# Pseudomonas aeruginosa rhlG, Rhamnolipids biosynthesis 3-oxoacyl-[acyl-carrier-protein] reductase

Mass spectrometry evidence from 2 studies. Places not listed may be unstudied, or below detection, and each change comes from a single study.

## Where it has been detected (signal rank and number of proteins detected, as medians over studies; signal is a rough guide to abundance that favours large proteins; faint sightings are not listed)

  cultured cells — #2200 of 3300 (1 study)
  cultured cells (Pseudomonas aeruginosa with Pseudomonas phage phiKZ) — #2300 of 3300 (1 study)

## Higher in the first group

  SsoPox W263I lactonase vs inactive SsoPox 5A8 — Pseudomonas aeruginosa PA14 cultures — 1.8x (n=4)